Title: Vioprolide A photoaffinity probe (0.5 µM) pull-down from human Jurkat T-leukemia cells versus DMSO

Vioprolide A is a cytotoxic cyclic peptolide made by the myxobacterium Cystobacter violaceus, and it is especially potent against acute lymphoblastic leukemia cells. To find proteins it binds, living Jurkat cells (a human T-cell acute lymphoblastic leukemia line) were treated with a photoreactive, alkyne-tagged vioprolide A probe or with DMSO alone and then exposed to UV light. Probe-labelled proteins were clicked to a biotin linker, enriched on avidin beads and compared with the DMSO background.

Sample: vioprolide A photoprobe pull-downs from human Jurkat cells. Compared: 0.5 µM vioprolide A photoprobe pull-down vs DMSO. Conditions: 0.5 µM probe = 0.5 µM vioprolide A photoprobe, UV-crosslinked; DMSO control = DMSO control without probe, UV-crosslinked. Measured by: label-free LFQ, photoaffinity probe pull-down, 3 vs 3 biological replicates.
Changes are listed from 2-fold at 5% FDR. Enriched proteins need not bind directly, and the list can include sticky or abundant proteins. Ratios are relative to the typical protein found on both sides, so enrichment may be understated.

Of 2574 proteins tested, 1 was enriched.

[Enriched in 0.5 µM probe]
ZMPSTE24 (CAAX prenyl protease 1 homolog): 2.1×, 3/3 agree.

At this low probe dose ZMPSTE24 is the protein that passes the enrichment test. It is a membrane-embedded zinc metalloprotease of the endoplasmic reticulum and nuclear envelope that processes prelamin A, and its enrichment is modest.